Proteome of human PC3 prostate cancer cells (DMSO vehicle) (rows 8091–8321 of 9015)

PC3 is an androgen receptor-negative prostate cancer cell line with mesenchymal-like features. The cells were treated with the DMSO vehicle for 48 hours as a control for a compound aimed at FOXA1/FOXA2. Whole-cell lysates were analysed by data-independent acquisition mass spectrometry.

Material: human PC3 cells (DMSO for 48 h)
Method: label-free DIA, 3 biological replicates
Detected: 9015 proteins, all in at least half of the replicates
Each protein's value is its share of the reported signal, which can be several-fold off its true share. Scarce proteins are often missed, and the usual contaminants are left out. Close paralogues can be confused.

rank	gene_name	accession	description	abundance (ppm)	seen_in
8091	DNAAF3	Q8N9W5	Dynein axonemal assembly factor 3	3.3	3/3
8092	TRAF3	Q13114	TNF receptor-associated factor 3	3.3	3/3
8093	TYRO3	Q06418	Tyrosine-protein kinase receptor TYRO3	3.3	3/3
8094	BMPR2	Q13873	Bone morphogenetic protein receptor type-2	3.3	3/3
8095	KPTN	Q9Y664	KICSTOR complex protein kaptin	3.3	3/3
8096	FAHD2B	Q6P2I3	Oxaloacetate tautomerase FAHD2B, mitochondrial	3.3	3/3
8097	B3GNT5	Q9BYG0	Lactosylceramide 1,3-N-acetyl-beta-D-glucosaminyltransferase	3.3	2/3
8098	PLCB1	Q9NQ66	1-phosphatidylinositol 4,5-bisphosphate phosphodiesterase beta-1	3.3	3/3
8099	TMEM132A	Q24JP5	Transmembrane protein 132A	3.3	3/3
8100	RMND5B	Q96G75	E3 ubiquitin-protein transferase RMND5B	3.3	3/3
8101	TMEM120B	A0PK00	Transmembrane protein 120B	3.3	3/3
8102	PDE8A	O60658	High affinity cAMP-specific and IBMX-insensitive 3',5'-cyclic phosphodiesterase 8A	3.3	3/3
8103	RAB25	P57735	Ras-related protein Rab-25	3.3	2/3
8104	CENPQ	Q7L2Z9	Centromere protein Q	3.3	3/3
8105	CERS4	Q9HA82	Ceramide synthase 4	3.3	3/3
8106	MYRF	Q9Y2G1	Myelin regulatory factor	3.3	3/3
8107	IPMK	Q8NFU5	Inositol polyphosphate multikinase	3.3	3/3
8108	NCKAP5L	Q9HCH0	Nck-associated protein 5-like	3.3	3/3
8109	HRH1	P35367	Histamine H1 receptor	3.3	3/3
8110	CLN8	Q9UBY8	Protein CLN8	3.3	3/3
8111	ARHGEF17	Q96PE2	Rho guanine nucleotide exchange factor 17	3.3	3/3
8112	ZBTB3	Q9H5J0	Zinc finger and BTB domain-containing protein 3	3.3	3/3
8113	ENTPD5	O75356	Nucleoside diphosphate phosphatase ENTPD5	3.3	3/3
8114	REX1BD	Q96EN9	Required for excision 1-B domain-containing protein	3.3	3/3
8115	FAM13A	O94988	Protein FAM13A	3.3	3/3
8116	IFNGR1	P15260	Interferon gamma receptor 1	3.2	3/3
8117	SLC37A1	P57057	Glucose-6-phosphate exchanger SLC37A1	3.2	3/3
8118	SCMH1	Q96GD3	Polycomb protein SCMH1	3.2	3/3
8119	ZNF335	Q9H4Z2	Zinc finger protein 335	3.2	3/3
8120	AMOTL2	Q9Y2J4	Angiomotin-like protein 2	3.2	3/3
8121	AGMAT	Q9BSE5	Guanidino acid hydrolase, mitochondrial	3.2	3/3
8122	ZNF703	Q9H7S9	Zinc finger protein 703	3.2	3/3
8123	CEP112	Q8N8E3	Centrosomal protein of 112 kDa	3.2	3/3
8124	ASXL1	Q8IXJ9	Polycomb group protein ASXL1	3.2	3/3
8125	DCAF12	Q5T6F0	DDB1- and CUL4-associated factor 12	3.2	3/3
8126	DENND4A	Q7Z401	C-myc promoter-binding protein	3.2	3/3
8127	REST	Q13127	RE1-silencing transcription factor	3.2	3/3
8128	BSPRY	Q5W0U4	B box and SPRY domain-containing protein	3.2	3/3
8129	PCGF5	Q86SE9	Polycomb group RING finger protein 5	3.2	3/3
8130	EPHB6	O15197	Ephrin type-B receptor 6	3.2	3/3
8131	ASAP3	Q8TDY4	Arf-GAP with SH3 domain, ANK repeat and PH domain-containing protein 3	3.2	3/3
8132	TGFBR1	P36897	TGF-beta receptor type-1	3.2	3/3
8133	CTSO	P43234	Cathepsin O	3.2	2/3
8134	ARID3A	Q99856	AT-rich interactive domain-containing protein 3A	3.2	3/3
8135	DESI1	Q6ICB0	Desumoylating isopeptidase 1	3.2	3/3
8136	RNPEPL1	Q9HAU8	Aminopeptidase RNPEPL1	3.2	3/3
8137	ZBTB4	Q9P1Z0	Zinc finger and BTB domain-containing protein 4	3.2	2/3
8138	EPB41L4B	Q9H329	Band 4.1-like protein 4B	3.2	3/3
8139	BTBD7	Q9P203	BTB/POZ domain-containing protein 7	3.2	3/3
8140	DHDDS	Q86SQ9	Dehydrodolichyl diphosphate synthase complex subunit DHDDS	3.2	3/3
8141	CGRRF1	Q99675	Cell growth regulator with RING finger domain protein 1	3.2	3/3
8142	CYSRT1	A8MQ03	Cysteine-rich tail protein 1	3.2	3/3
8143	TNKS	O95271	Poly [ADP-ribose] polymerase tankyrase-1	3.2	3/3
8144	USP43	Q70EL4	Ubiquitin carboxyl-terminal hydrolase 43	3.2	3/3
8145	TMEM129	A0AVI4	E3 ubiquitin-protein ligase TM129	3.2	3/3
8146	CASP10	Q92851	Caspase-10	3.2	3/3
8147	ACSM3	Q53FZ2	Acyl-coenzyme A synthetase ACSM3, mitochondrial	3.2	3/3
8148	SRRD	Q9UH36	SRR1-like protein	3.2	3/3
8149	SH3PXD2A	Q5TCZ1	SH3 and PX domain-containing protein 2A	3.2	3/3
8150	ATF6B	Q99941	Cyclic AMP-dependent transcription factor ATF-6 beta	3.2	3/3
8151	RCAN3	Q9UKA8	Calcipressin-3	3.2	3/3
8152	UNKL	Q9H9P5	Putative E3 ubiquitin-protein ligase UNKL	3.2	3/3
8153	NR3C2	P08235	Mineralocorticoid receptor	3.2	3/3
8154	ACACB	O00763	Acetyl-CoA carboxylase 2	3.2	3/3
8155	POLR3H	Q9Y535	DNA-directed RNA polymerase III subunit RPC8	3.2	3/3
8156	ARHGEF40	Q8TER5	Rho guanine nucleotide exchange factor 40	3.2	3/3
8157	ELAPOR2	A8MWY0	Endosome/lysosome-associated apoptosis and autophagy regulator family member 2	3.2	3/3
8158	KIZ	Q2M2Z5	Centrosomal protein kizuna	3.2	3/3
8159	DGCR2	P98153	Integral membrane protein DGCR2/IDD	3.2	3/3
8160	PLEKHH2	Q8IVE3	Pleckstrin homology domain-containing family H member 2	3.2	2/3
8161	TNFAIP8L1	Q8WVP5	Tumor necrosis factor alpha-induced protein 8-like protein 1	3.2	3/3
8162	SORBS1	Q9BX66	Sorbin and SH3 domain-containing protein 1	3.2	3/3
8163	PDGFRA	P16234	Platelet-derived growth factor receptor alpha	3.1	3/3
8164	MFSD1	Q9H3U5	Lysosomal dipeptide transporter MFSD1	3.1	2/3
8165	MAML2	Q8IZL2	Mastermind-like protein 2	3.1	3/3
8166	FEM1A	Q9BSK4	Protein fem-1 homolog A	3.1	3/3
8167	RPUSD1	Q9UJJ7	RNA pseudouridylate synthase domain-containing protein 1	3.1	3/3
8168	METTL22	Q9BUU2	Methyltransferase-like protein 22	3.1	3/3
8169	PTPDC1	A2A3K4	Protein tyrosine phosphatase domain-containing protein 1	3.1	3/3
8170	AZI2	Q9H6S1	5-azacytidine-induced protein 2	3.1	3/3
8171	ZNF385A	Q96PM9	Zinc finger protein 385A	3.1	3/3
8172	MYORG	Q6NSJ0	Myogenesis-regulating glycosidase	3.1	3/3
8173	ABCA2	Q9BZC7	ATP-binding cassette sub-family A member 2	3.1	2/3
8174	COQ4	Q9Y3A0	Ubiquinone biosynthesis protein COQ4 homolog, mitochondrial	3.1	2/3
8175	KIF5C	O60282	Kinesin heavy chain isoform 5C	3.1	3/3
8176	FAM53C	Q9NYF3	Protein FAM53C	3.1	3/3
8177	SHFL	Q9NUL5	Shiftless antiviral inhibitor of ribosomal frameshifting protein	3.1	3/3
8178	RFX7	Q2KHR2	DNA-binding protein RFX7	3.1	3/3
8179	FAM193B	Q96PV7	Protein FAM193B	3.1	3/3
8180	YAF2	Q8IY57	YY1-associated factor 2	3.1	3/3
8181	UBXN2A	P68543	UBX domain-containing protein 2A	3.1	3/3
8182	FOXJ2	Q9P0K8	Forkhead box protein J2	3.1	3/3
8183	RUSC2	Q8N2Y8	AP-4 complex accessory subunit RUSC2	3.1	3/3
8184	SNX10	Q9Y5X0	Sorting nexin-10	3.1	3/3
8185	MTHFR	P42898	Methylenetetrahydrofolate reductase (NADPH)	3.1	3/3
8186	FASTK	Q14296	Fas-activated serine/threonine kinase	3.1	3/3
8187	NAIF1	Q69YI7	Nuclear apoptosis-inducing factor 1	3.1	2/3
8188	MCTS2	A0A3B3IRV3	Malignant T-cell-amplified sequence 2	3.1	2/3
8189	GDE1	Q9NZC3	Glycerophosphodiester phosphodiesterase 1	3.1	3/3
8190	MB	P02144	Myoglobin	3.1	3/3
8191	PCMTD1	Q96MG8	Protein-L-isoaspartate O-methyltransferase domain-containing protein 1	3.1	2/3
8192	UBALD1	Q8TB05	UBA-like domain-containing protein 1	3.1	3/3
8193	ASNSD1	Q9NWL6	Asparagine synthetase domain-containing protein 1	3.1	3/3
8194	BTBD1	Q9H0C5	BTB/POZ domain-containing protein 1	3.1	3/3
8195	KICS2	Q96MD2	KICSTOR subunit 2	3.1	2/3
8196	ARHGAP6	O43182	Rho GTPase-activating protein 6	3.1	3/3
8197	PPP1R15B	Q5SWA1	Protein phosphatase 1 regulatory subunit 15B	3	3/3
8198	HDAC5	Q9UQL6	Histone deacetylase 5	3	3/3
8199	ZNF440	Q8IYI8	Zinc finger protein 440	3	2/3
8200	RAB11FIP2	Q7L804	Rab11 family-interacting protein 2	3	3/3
8201	IRF9	Q00978	Interferon regulatory factor 9	3	3/3
8202	RGS3	P49796	Regulator of G-protein signaling 3	3	3/3
8203	CYP7B1	O75881	Cytochrome P450 7B1	3	3/3
8204	CASP8AP2	Q9UKL3	CASP8-associated protein 2	3	3/3
8205	HYCC2	Q8IXS8	Hyccin 2	3	3/3
8206	KIF18A	Q8NI77	Kinesin-like protein KIF18A	3	3/3
8207	BICRAL	Q6AI39	BRD4-interacting chromatin-remodeling complex-associated protein-like	3	3/3
8208	SLC39A3	Q9BRY0	Zinc transporter ZIP3	3	2/3
8209	SREBF1	P36956	Sterol regulatory element-binding protein 1	3	3/3
8210	TXNRD3	Q86VQ6	Thioredoxin reductase 3	3	3/3
8211	TNFAIP3	P21580	Tumor necrosis factor alpha-induced protein 3	3	3/3
8212	B3GNTL1	Q67FW5	Queuosine-tRNA galactosyltransferase	3	3/3
8213	CHST3	Q7LGC8	Carbohydrate sulfotransferase 3	3	3/3
8214	NEIL3	Q8TAT5	Endonuclease 8-like 3	3	3/3
8215	SHROOM2	Q13796	Protein Shroom2	3	3/3
8216	BLZF1	Q9H2G9	Golgin-45	3	3/3
8217	AMER1	Q5JTC6	APC membrane recruitment protein 1	3	3/3
8218	CARMIL2	Q6F5E8	Capping protein, Arp2/3 and myosin-I linker protein 2	3	3/3
8219	SPRED2	Q7Z698	Sprouty-related, EVH1 domain-containing protein 2	3	3/3
8220	CALB1	P05937	Calbindin	3	3/3
8221	FAM169A	Q9Y6X4	Soluble lamin-associated protein of 75 kDa	3	3/3
8222	KHK	P50053	Ketohexokinase	3	2/3
8223	ENTR1	Q96C92	Endosome-associated-trafficking regulator 1	3	3/3
8224	KIAA1549	Q9HCM3	UPF0606 protein KIAA1549	3	3/3
8225	FAM221A	A4D161	Protein FAM221A	3	3/3
8226	EAF1	Q96JC9	ELL-associated factor 1	3	3/3
8227	FANCG	O15287	Fanconi anemia group G protein	3	3/3
8228	PPP1R3F	Q6ZSY5	Protein phosphatase 1 regulatory subunit 3F	3	3/3
8229	PEX12	O00623	Peroxisome assembly protein 12	3	3/3
8230	PLK4	O00444	Serine/threonine-protein kinase PLK4	3	3/3
8231	SKIL	P12757	Ski-like protein	3	2/3
8232	MAML1	Q92585	Mastermind-like protein 1	3	3/3
8233	ZFP62	Q8NB50	Zinc finger protein 62 homolog	3	3/3
8234	ZNF595	Q8IYB9	Zinc finger protein 595	3	2/3
8235	UXT	Q9UBK9	Protein UXT	3	2/3
8236	FGD1	P98174	FYVE, RhoGEF and PH domain-containing protein 1	3	3/3
8237	EVA1B	Q9NVM1	Protein eva-1 homolog B	3	3/3
8238	ZNF12	P17014	Zinc finger protein 12	3	2/3
8239	WWC2	Q6AWC2	Protein WWC2	3	2/3
8240	CD274	Q9NZQ7	Programmed cell death 1 ligand 1	3	3/3
8241	ZNF3	P17036	Zinc finger protein 3	3	3/3
8242	ITPRIPL2	Q3MIP1	Inositol 1,4,5-trisphosphate receptor-interacting protein-like 2	3	3/3
8243	C19orf47	Q8N9M1	Uncharacterized protein C19orf47	2.9	3/3
8244	SNUPN	O95149	Snurportin-1	2.9	3/3
8245	E4F1	Q66K89	Transcription factor E4F1	2.9	3/3
8246	TTC14	Q96N46	Tetratricopeptide repeat protein 14	2.9	3/3
8247	NECTIN3	Q9NQS3	Nectin-3	2.9	3/3
8248	TNS2	Q63HR2	Tensin-2	2.9	3/3
8249	LHFPL2	Q6ZUX7	LHFPL tetraspan subfamily member 2 protein	2.9	3/3
8250	STARD4	Q96DR4	StAR-related lipid transfer protein 4	2.9	3/3
8251	ZDHHC8	Q9ULC8	Palmitoyltransferase ZDHHC8	2.9	3/3
8252	GPANK1	O95872	G patch domain and ankyrin repeat-containing protein 1	2.9	3/3
8253	RPGR	Q92834	X-linked retinitis pigmentosa GTPase regulator	2.9	3/3
8254	USP30	Q70CQ3	Ubiquitin carboxyl-terminal hydrolase 30	2.9	3/3
8255	EPM2A	O95278	Laforin	2.9	3/3
8256	PARD6A	Q9NPB6	Partitioning defective 6 homolog alpha	2.9	3/3
8257	PTPRU	Q92729	Receptor-type tyrosine-protein phosphatase U	2.9	3/3
8258	KMT5B	Q4FZB7	Histone-lysine N-methyltransferase KMT5B	2.9	2/3
8259	ZNF101	Q8IZC7	Zinc finger protein 101	2.9	2/3
8260	NAPB	Q9H115	Beta-soluble NSF attachment protein	2.9	3/3
8261	NCAM2	O15394	Neural cell adhesion molecule 2	2.9	3/3
8262	SETD1B	Q9UPS6	Histone-lysine N-methyltransferase SETD1B	2.9	3/3
8263	PLA2G12A	Q9BZM1	Group XIIA secretory phospholipase A2	2.9	3/3
8264	B3GALNT2	Q8NCR0	UDP-GalNAc:beta-1,3-N-acetylgalactosaminyltransferase 2	2.9	3/3
8265	PAOX	Q6QHF9	Peroxisomal N(1)-acetyl-spermine/spermidine oxidase	2.9	3/3
8266	MEGF8	Q7Z7M0	Multiple epidermal growth factor-like domains protein 8	2.9	3/3
8267	CDC6	Q99741	Cell division control protein 6 homolog	2.9	2/3
8268	SLC25A37	Q9NYZ2	Mitoferrin-1	2.9	2/3
8269	DNAJC24	Q6P3W2	DnaJ homolog subfamily C member 24	2.9	2/3
8270	ZNF594	Q96JF6	Zinc finger protein 594	2.9	2/3
8271	ANKRD9	Q96BM1	Ankyrin repeat domain-containing protein 9	2.9	3/3
8272	WWOX	Q9NZC7	WW domain-containing oxidoreductase	2.9	3/3
8273	MAP3K21	Q5TCX8	Mitogen-activated protein kinase kinase kinase 21	2.9	3/3
8274	MED21	Q13503	Mediator of RNA polymerase II transcription subunit 21	2.9	3/3
8275	SLC12A6	Q9UHW9	Solute carrier family 12 member 6	2.9	3/3
8276	WDR5B	Q86VZ2	WD repeat-containing protein 5B	2.9	3/3
8277	NFE2L1	Q14494	Endoplasmic reticulum membrane sensor NFE2L1	2.9	3/3
8278	CCND3	P30281	G1/S-specific cyclin-D3	2.9	3/3
8279	KDELR1	P24390	ER lumen protein-retaining receptor 1	2.9	3/3
8280	MYSM1	Q5VVJ2	Deubiquitinase MYSM1	2.9	2/3
8281	SCLT1	Q96NL6	Sodium channel and clathrin linker 1	2.9	3/3
8282	ODAD2	Q5T2S8	Outer dynein arm-docking complex subunit 2	2.9	3/3
8283	IDUA	P35475	Alpha-L-iduronidase	2.9	2/3
8284	FAM43A	Q8N2R8	Protein FAM43A	2.9	3/3
8285	ENDOV	Q8N8Q3	Endonuclease V	2.9	3/3
8286	FAM219A	Q8IW50	Protein FAM219A	2.9	3/3
8287	EZH1	Q92800	Histone-lysine N-methyltransferase EZH1	2.9	3/3
8288	KCNK1	O00180	Potassium channel subfamily K member 1	2.9	2/3
8289	SRGAP3	O43295	SLIT-ROBO Rho GTPase-activating protein 3	2.9	3/3
8290	CCDC82	Q8N4S0	Coiled-coil domain-containing protein 82	2.9	3/3
8291	GNPTAB	Q3T906	N-acetylglucosamine-1-phosphotransferase subunits alpha/beta	2.8	3/3
8292	ABTB2	Q8N961	Ankyrin repeat and BTB/POZ domain-containing protein 2	2.8	3/3
8293	SMAD5	Q99717	Mothers against decapentaplegic homolog 5	2.8	3/3
8294	CSAD	Q9Y600	Cysteine sulfinic acid decarboxylase	2.8	3/3
8295	NCF2	P19878	Neutrophil cytosol factor 2	2.8	2/3
8296	FAM76B	Q5HYJ3	Protein FAM76B	2.8	3/3
8297	ANAPC11	Q9NYG5	Anaphase-promoting complex subunit 11	2.8	3/3
8298	CCNT2	O60583	Cyclin-T2	2.8	3/3
8299	SLX4	Q8IY92	Structure-specific endonuclease subunit SLX4	2.8	3/3
8300	ZRANB3	Q5FWF4	DNA annealing helicase and endonuclease ZRANB3	2.8	3/3
8301	SHQ1	Q6PI26	Protein SHQ1 homolog	2.8	3/3
8302	ZNF410	Q86VK4	Zinc finger protein 410	2.8	3/3
8303	HYLS1	Q96M11	Centriolar and ciliogenesis-associated protein HYLS1	2.8	3/3
8304	ATG4D	Q86TL0	Cysteine protease ATG4D	2.8	3/3
8305	ATXN7	O15265	Ataxin-7	2.8	3/3
8306	DMTF1	Q9Y222	Cyclin-D-binding Myb-like transcription factor 1	2.8	3/3
8307	ME3	Q16798	NADP-dependent malic enzyme, mitochondrial	2.8	3/3
8308	SOD3	P08294	Extracellular superoxide dismutase [Cu-Zn]	2.8	3/3
8309	ZNF623	O75123	Zinc finger protein 623	2.8	3/3
8310	PRIMPOL	Q96LW4	DNA-directed primase/polymerase protein	2.8	3/3
8311	OTUD3	Q5T2D3	OTU domain-containing protein 3	2.8	3/3
8312	KLF13	Q9Y2Y9	Krueppel-like factor 13	2.8	3/3
8313	FSAF1	Q8NDD1	40S small subunit processome assembly factor 1	2.8	3/3
8314	CCSER2	Q9H7U1	Serine-rich coiled-coil domain-containing protein 2	2.8	3/3
8315	LIF	P15018	Leukemia inhibitory factor	2.8	3/3
8316	DCLK2	Q8N568	Serine/threonine-protein kinase DCLK2	2.8	3/3
8317	SEC61A2	Q9H9S3	Protein transport protein Sec61 subunit alpha isoform 2	2.8	2/3
8318	FRRS1	Q6ZNA5	Ferric-chelate reductase 1	2.8	3/3
8319	ZNF561	Q8N587	Zinc finger protein 561	2.8	3/3
8320	FBXW4	P57775	F-box/WD repeat-containing protein 4	2.8	3/3
8321	PARD6B	Q9BYG5	Partitioning defective 6 homolog beta	2.8	3/3